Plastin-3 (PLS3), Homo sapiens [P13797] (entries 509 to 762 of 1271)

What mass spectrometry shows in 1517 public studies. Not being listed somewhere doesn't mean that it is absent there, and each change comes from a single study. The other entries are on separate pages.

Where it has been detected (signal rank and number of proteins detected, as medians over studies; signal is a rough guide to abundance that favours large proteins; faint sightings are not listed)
* decidua — no. 480 of 1900 (1 study)
* OVCAR-3 cells — no. 940 of 7300 (3 studies, 850 to 2700)
* H1944 cells — no. 570 of 2700 (1 study)
* gingival crevicular fluid — no. 330 of 880 (1 study)
* HK-2 cells — no. 760 of 4600 (2 studies, 590 to 920)
* KURAMOCHI cells — no. 800 of 5100 (1 study)
* COR-L24 cells — no. 1000 of 8500 (1 study)
* Huh-7 Lunet cells — no. 580 of 2700 (1 study)
* nasal mucosa — no. 550 of 2400 (2 studies, 520 to 590)
* SK-N-SH cells (Homo sapiens with Japanese encephalitis virus) — no. 640 of 3200 (1 study)
* skin tumor — no. 910 of 6500 (1 study)
* high-grade glioma — no. 670 of 3500 (2 studies, 45 to 1300)
* trigeminal ganglion — no. 540 of 2300 (1 study)
* bronchoalveolar lavage fluid — no. 490 of 1800 (5 studies, 380 to 980)
* lymph node perfusate — no. 440 of 1500 (1 study)
* thyroid — no. 500 of 1900 (3 studies, 340 to 620)
* SK-N-SH cells (Homo sapiens with West Nile virus) — no. 650 of 3200 (1 study)
* cerebral cortex — no. 850 of 5500 (5 studies, 570 to 1200)
* PL45 cells — no. 570 of 2500 (1 study)
* HCT-15 cells — no. 890 of 5900 (2 studies, 810 to 970)
* ERα-CALUX cells — no. 800 of 4700 (1 study)
* platelets — no. 670 of 3300 (6 studies, 530 to 750)
* HT-29 cells — no. 990 of 7100 (6 studies, 290 to 2500)
* MD55A3 cells — no. 1000 of 7700 (1 study)
* SK-MEL-239 cells — no. 800 of 4700 (1 study)
* liver microtissues — no. 430 of 1300 (1 study)
* MCF7-TR cells — no. 420 of 1300 (1 study)
* VL-17A cells — no. 940 of 6100 (1 study)
* abdominal aorta — no. 300 of 600 (1 study)
* sperm — no. 740 of 3800 (6 studies, 460 to 3200)
* 1321N1 cells — no. 1300 of 11000 (1 study)
* buccal epithelial cells — no. 260 of 440 (1 study)
* colorectal tumor — no. 770 of 4000 (5 studies, 400 to 1400)
* amniotic fluid cells — no. 510 of 1800 (3 studies, 420 to 600)
* RKO cells — no. 880 of 5200 (9 studies, middle half 650 to 1300)
* ascending colon — no. 580 of 2300 (1 study)
* HPAC cells — no. 580 of 2200 (2 studies, 410 to 740)
* SKM-1 cells — no. 950 of 6000 (1 study)
* embryo — no. 430 of 1200 (1 study)
* CaOV3 cells — no. 880 of 5000 (1 study)
* Ishikawa cells — no. 910 of 5400 (2 studies, 510 to 1300)
* tonsil — no. 750 of 3600 (2 studies, 380 to 1100)
* meninges — no. 660 of 2800 (2 studies)
* mature scar — no. 470 of 1400 (1 study)
* HFE145 cells — no. 610 of 2400 (1 study)
* KM12SM cells — no. 1000 of 6700 (1 study)
* dorsolateral prefrontal cortex — no. 670 of 2800 (1 study)
* SW480 cells — no. 1000 of 6500 (9 studies, middle half 680 to 1400)
* SK-MEL-28 cells — no. 1100 of 7000 (2 studies, 620 to 1500)
* sural nerve — no. 390 of 920 (1 study)
* iPSC-derived midbrain progenitor cells — no. 1000 of 6700 (1 study)
* skull bone marrow — no. 850 of 4300 (1 study)
* frontal cortex — no. 760 of 3500 (6 studies, 460 to 1500)
* sonicate fluid — no. 560 of 1900 (2 studies, 360 to 760)
* HepAD38 cells — no. 860 of 4400 (1 study)
* epiretinal membrane — no. 440 of 1200 (1 study)
* OMM2.5 cells — no. 750 of 3400 (1 study)
* exocrine pancreas parenchyma — no. 640 of 2500 (1 study)
* MKN45 cells — no. 640 of 2400 (1 study)
* iPSC-derived podocytes — no. 760 of 3400 (1 study)
* placenta — no. 520 of 1600 (3 studies, 450 to 820)
* iPSC-derived cardiomyocytes — no. 890 of 4600 (8 studies, middle half 560 to 1500)
* left ventricle — no. 940 of 5000 (5 studies, 720 to 1300)
* alveoli — no. 490 of 1400 (1 study)
* breast tumor — no. 760 of 3200 (9 studies, middle half 650 to 1200)
* adrenal gland — no. 1100 of 6300 (3 studies, 460 to 1600)
* SK-N-SH cells — no. 770 of 3300 (1 study)
* SW48 cells — no. 780 of 3400 (1 study)
* Purkinje cells — no. 780 of 3400 (1 study)
* RPMI-8226 cells — no. 1100 of 6200 (2 studies, 240 to 1900)
* olfactory mucosa — no. 790 of 3300 (1 study)
* brainstem — no. 870 of 4000 (1 study)
* HMC3 cells — no. 1200 of 8100 (2 studies, 1100 to 1300)
* Kasumi-1 cells — no. 940 of 4500 (3 studies, 750 to 1300)
* glioblastoma tumor — no. 780 of 3100 (1 study)
* H1688 cells — no. 650 of 2200 (1 study)
* upper respiratory tract swabs (Homo sapiens with Severe acute respiratory syndrome coronavirus 2) — no. 490 of 1200 (1 study)
* skull — no. 920 of 4200 (2 studies, 760 to 1100)
* enteroids — no. 1100 of 6300 (1 study)
* H460 cells — no. 770 of 3000 (1 study)
* nasal secretions — no. 530 of 1400 (1 study)
* hippocampal graft (Homo sapiens with Mus musculus) — no. 1200 of 7600 (1 study)
* HSC-6 cells — no. 810 of 3200 (1 study)
* substantia nigra — no. 1000 of 5000 (2 studies, 430 to 1600)
* appendix — no. 640 of 2000 (1 study)
* Ewing sarcoma xenograft tumors (Homo sapiens with Mus musculus) — no. 1100 of 5600 (1 study)
* SUIT-2.028 cells — no. 600 of 1700 (1 study)
* bile duct — no. 980 of 4600 (1 study)
* colon submucosa/wall — no. 800 of 3000 (1 study)
* 451Lu cells — no. 920 of 4000 (1 study)
* iPSC-derived midbrain dopaminergic neurons — no. 1200 of 6800 (2 studies, 300 to 2100)
* 3D intestinal model — no. 480 of 1100 (1 study)
* SW1463 cells — no. 1400 of 8600 (1 study)
* 3D intestinal model (Homo sapiens with Entamoeba histolytica) — no. 520 of 1200 (1 study)
* RT-112 cells — no. 750 of 2600 (2 studies, 330 to 1200)
* follicular fluid — no. 470 of 980 (1 study)
* cervix — no. 320 of 460 (1 study)
* heart left ventricle — no. 830 of 3100 (5 studies, 600 to 1900)
* LNCaP AI cells — no. 1200 of 6700 (1 study)
* lens — no. 480 of 980 (1 study)
* C1R cells — no. 720 of 2200 (1 study)
* right atrial appendage — no. 950 of 3900 (1 study)
* colon cancer cells — no. 1200 of 6100 (1 study)
* iPSC-derived skeletal muscle cells — no. 520 of 1200 (1 study)
* SU.86.86 cells — no. 1400 of 7900 (1 study)
* kidney tubules — no. 1100 of 5000 (1 study)
* soleus muscle — no. 1100 of 4700 (2 studies, 570 to 1500)
* inner limiting membrane — no. 400 of 670 (1 study)
* pancreatic cancer cells — no. 1200 of 6300 (3 studies, 390 to 2600)
* vertebra bone marrow — no. 1200 of 5400 (1 study)
* CuFi-5 cells — no. 960 of 3700 (1 study)
* uterosacral ligament — no. 470 of 870 (1 study)
* RD cells (Homo sapiens with Enterovirus A71) — no. 810 of 2600 (1 study)
* neural stem cells — no. 1500 of 8400 (2 studies, 780 to 2100)
* left ventricle myocardium — no. 840 of 2700 (2 studies, 620 to 1000)
* blastocyst — no. 1200 of 5800 (1 study)
* iPSC-derived cardioids — no. 1100 of 4600 (1 study)
* brainstem organoids — no. 890 of 3000 (1 study)
* exocrine pancreas — no. 1200 of 5800 (2 studies, 1200 to 1300)
* CHME3 cells — no. 1000 of 3800 (1 study)
* saliva (microbial community with Homo sapiens) — no. 580 of 1200 (2 studies, 290 to 880)
* pancreas — no. 980 of 3600 (6 studies, 750 to 2300)
* hippocampus — no. 1100 of 4100 (4 studies, 610 to 2000)
* HBLAK cells — no. 820 of 2400 (1 study)
* honeycomb cyst airway — no. 990 of 3500 (1 study)
* mammary gland — no. 510 of 950 (1 study)
* germinal vesicle oocytes — no. 1300 of 6000 (1 study)
* SH-SY5Y cells — no. 1400 of 7300 (12 studies, middle half 1200 to 2200)
* 3D bone model — no. 980 of 3300 (1 study)
* adrenal medulla — no. 830 of 2400 (1 study)
* coronary artery — no. 500 of 880 (1 study)
* semen — no. 460 of 720 (1 study)
* Huh7 cells (Homo sapiens with Zika virus) — no. 720 of 1800 (1 study)
* MKL-1 cells (Homo sapiens with Merkel cell polyomavirus) — no. 1100 of 3900 (1 study)
* BT-474 cells — no. 1300 of 5800 (4 studies, 340 to 2400)
* OMM2.3 cells — no. 980 of 3300 (1 study)
* HMy2.C1R cells — no. 1500 of 7700 (1 study)
* NUGC-4 cells — no. 830 of 2300 (1 study)
* HEL92.1.7 cells — no. 1300 of 5800 (1 study)
* colon — no. 1100 of 4400 (7 studies, 640 to 2900)
* diffuse intrinsic pontine glioma cells — no. 1100 of 3800 (1 study)
* colon mucosa — no. 1100 of 3700 (4 studies, 800 to 1400)
* Huh7 cells (Homo sapiens with Poliovirus) — no. 740 of 1800 (1 study)
* urine — no. 800 of 2100 (6 studies, 420 to 1400)
* cultured adipocytes — no. 1400 of 6000 (1 study)
* MelJuSo cells — no. 1200 of 5000 (2 studies, 930 to 1600)
* C-33 A cells — no. 650 of 1400 (1 study)
* skeletal muscle — no. 930 of 2700 (11 studies, middle half 740 to 1200)
* sensorimotor cortex — no. 1000 of 3200 (1 study)
* B cells — no. 1300 of 4900 (2 studies, 810 to 1700)
* endometrial organoids — no. 590 of 1100 (1 study)
* JJN-3 cells — no. 1700 of 8400 (1 study)
* colorectal adenoma — no. 1300 of 5200 (2 studies, 550 to 2100)
* interventricular septum — no. 1300 of 5400 (1 study)
* 2-cell embryo — no. 1400 of 6100 (1 study)
* cerebellum — no. 1100 of 3700 (5 studies, 960 to 2500)
* BE(2)-C cells — no. 1400 of 5400 (2 studies, 1300 to 1400)
* HSMM-C3 cells — no. 1200 of 4100 (1 study)
* HepaRG cells — no. 870 of 2200 (3 studies, 720 to 900)
* SCC-25 cells — no. 1100 of 3300 (1 study)
* vertebra — no. 1400 of 5700 (1 study)
* OPM-2 cells — no. 1700 of 8100 (1 study)
* SU-DIPGXIII cells — no. 970 of 2600 (1 study)
* cardiac microtissue — no. 1100 of 3300 (1 study)
* perirhinal cortex — no. 1300 of 4900 (1 study)
* SK-MEL-147 cells — no. 1700 of 8000 (1 study)
* HEL cells — no. 1400 of 5500 (1 study)
* peripheral blood mononuclear cells — no. 1500 of 6300 (3 studies, 1300 to 4100)
* LS174T cells — no. 1300 of 4700 (2 studies, 970 to 1700)
* middle temporal gyrus — no. 1100 of 3200 (1 study)
* Ewing sarcoma cells — no. 1700 of 7300 (1 study)
* kidney organoids — no. 1200 of 3800 (2 studies, 1000 to 1400)
* KM12C cells — no. 1600 of 6800 (1 study)
* differentiated neural progenitor cells — no. 1500 of 5900 (1 study)
* retina — no. 1300 of 4100 (2 studies, 820 to 1700)
* iPSC-derived neuronal cells — no. 1700 of 7600 (1 study)
* seminal vesicle — no. 840 of 1800 (1 study)
* intestinal organoid monolayers (Homo sapiens with microbial community) — no. 1600 of 6300 (1 study)
* melanoma tumor — no. 1000 of 2700 (1 study)
* cardiac organoids — no. 1400 of 5200 (2 studies, 1200 to 1700)
* air-liquid interface bronchial epithelial cultures (Homo sapiens with Rhinovirus C) — no. 870 of 1900 (1 study)
* iPSC-derived macrophages — no. 1600 of 6400 (2 studies, 1100 to 2100)
* PeTa cells — no. 1200 of 3700 (1 study)
* pelvis — no. 1500 of 5400 (1 study)
* medulla oblongata — no. 1100 of 2900 (1 study)
* maternal-fetal contact region — no. 710 of 1200 (1 study)
* endometrium — no. 1300 of 4000 (1 study)
* chorionic villi — no. 800 of 1500 (1 study)
* OVSAHO cells — no. 1500 of 5000 (1 study)
* breast cell lines — no. 1000 of 2300 (1 study)
* skin dermal-epidermal junction — no. 630 of 920 (1 study)
* cerebellar cortex — no. 800 of 1500 (1 study)
* T-ALL cells — no. 1400 of 4800 (2 studies, 820 to 2100)
* LN-229 cells — no. 920 of 2000 (2 studies, 420 to 1400)
* LNCaP cells — no. 1500 of 5000 (8 studies, middle half 1300 to 1900)
* blood platelets — no. 920 of 1900 (3 studies, 700 to 1300)
* double-positive cells — no. 1600 of 5800 (1 study)
* lung airway cells — no. 820 of 1500 (1 study)
* heart — no. 1200 of 3100 (4 studies, 1100 to 1400)
* C3A cells — no. 1300 of 3400 (1 study)
* SK-N-BE(2)-C cells — no. 1500 of 4700 (1 study)
* type 1 skeletal muscle fibers — no. 950 of 1900 (1 study)
* gastric tumor stroma — no. 870 of 1500 (1 study)
* parietal cortex — no. 1300 of 3700 (1 study)
* entorhinal cortex — no. 1500 of 4800 (1 study)
* right ventricle myocardium — no. 1100 of 2600 (1 study)
* Jurkat cells — no. 1900 of 7500 (5 studies, 680 to 4300)
* patient-derived tumoroids — no. 1800 of 6600 (1 study)
* temporal cortex — no. 1600 of 4800 (2 studies, 1500 to 1700)
* WaGa cells (Homo sapiens with Merkel cell polyomavirus) — no. 1500 of 4200 (1 study)
* neutrophils — no. 1600 of 5000 (1 study)
* brain — no. 1500 of 4500 (4 studies, 950 to 2200)
* SET-2 cells — no. 1800 of 5900 (1 study)
* colorectal cancer organoids — no. 1900 of 6200 (3 studies, 430 to 3700)
* induced neurons — no. 2000 of 6700 (4 studies, 860 to 3100)
* small airway — no. 1300 of 2600 (1 study)
* Huh7 cells (Homo sapiens with Dengue virus) — no. 1000 of 1800 (1 study)
* craniopharyngioma — no. 1500 of 3600 (1 study)
* PEO1 cells — no. 2000 of 6300 (1 study)
* hESC-derived organoids — no. 2100 of 7200 (1 study)
* iPSC-derived dopaminergic neurons — no. 2300 of 8800 (1 study)
* type 2 skeletal muscle fibers — no. 1100 of 1900 (1 study)
* NIH:OVCAR-3 cells — no. 1800 of 4900 (1 study)
* OV231 cells — no. 2200 of 7200 (1 study)
* olfactory bulb — no. 1400 of 3000 (2 studies, 1200 to 1600)
* medulloblastoma — no. 2200 of 7700 (2 studies, 1400 to 3100)
* Mast97 cells — no. 2400 of 8700 (1 study)
* THP-1 macrophages — no. 1800 of 4900 (5 studies, 220 to 3200)
* T2 cells — no. 1800 of 4700 (1 study)
* 1411H cells — no. 1200 of 2100 (1 study)
* aqueous humor — no. 1000 of 1500 (2 studies, 750 to 1300)
* prostate tumor orthograft (Homo sapiens with Mus musculus) — no. 1400 of 3000 (1 study)
* Burkitt lymphoma tumor — no. 1900 of 4900 (1 study)
* pelvis bone marrow — no. 2000 of 5500 (1 study)
* meningioma — no. 1300 of 2100 (1 study)
* LS1034 cells — no. 2500 of 7900 (1 study)
* iPSC-derived neural cells — no. 2600 of 8300 (1 study)
* colon organoids — no. 1600 of 3300 (3 studies, 360 to 3300)
* MEG-01 cells — no. 2400 of 7300 (2 studies, 1600 to 3200)
* ileum — no. 1700 of 3500 (1 study)
* motor cortex — no. 1600 of 3000 (1 study)
* LP-1 cells — no. 2700 of 8100 (1 study)
* jejunal mucosa — no. 2400 of 6400 (1 study)
* SK-N-BE(2) cells — no. 2400 of 6600 (2 studies, 2300 to 2600)
* occipital cortex — no. 1900 of 3800 (1 study)
* skeletal muscle fibers — no. 1400 of 2200 (7 studies, 810 to 2200)
* myocardium — no. 1600 of 2800 (1 study)
* neurons — no. 2300 of 5800 (1 study)
* neuroblastoma cells — no. 1500 of 2300 (2 studies, 450 to 2500)
* RMG-1 cells — no. 1600 of 2500 (1 study)
* temporal lobe — no. 1900 of 3800 (1 study)
* rectal cancer — no. 2000 of 4000 (1 study)
* SK-N-BE(2) cells (Homo sapiens with Human alphaherpesvirus 3) — no. 2400 of 5600 (1 study)
* skin mast cells — no. 1800 of 2900 (1 study)